**Bordetella pertussis BP2966, Probable carboxylesterase**

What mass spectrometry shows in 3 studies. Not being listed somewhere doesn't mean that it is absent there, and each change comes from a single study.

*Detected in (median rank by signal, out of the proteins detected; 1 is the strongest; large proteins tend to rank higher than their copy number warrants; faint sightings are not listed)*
cultured cells [#310 of 1900 (2 studies, 220 to 400)]

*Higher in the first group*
iron-depleted vs iron-replete medium, hfq mutant, in Bordetella pertussis Tohama I cultured in Steiner-Scholte medium: 5.3× (n=4)

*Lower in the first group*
hfq deletion vs wild type, both in iron-replete medium, in Bordetella pertussis Tohama I cultured in Steiner-Scholte medium: 3.7× (n=4)